## LOC100817746 (Large ribosomal subunit protein uL18 C-terminal eukaryotes domain-containing protein) in Glycine max [I1KHZ4]

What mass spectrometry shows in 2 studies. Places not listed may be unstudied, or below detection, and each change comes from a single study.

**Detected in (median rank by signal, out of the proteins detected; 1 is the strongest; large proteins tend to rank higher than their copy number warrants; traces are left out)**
* tofu  no. 98 of 1300 (1 study)
* miso (microbial community with Glycine max)  no. 180 of 1200 (1 study)
* tempeh (microbial community with Glycine max)  no. 220 of 1100 (1 study)
* radicle  no. 690 of 3100 (1 study)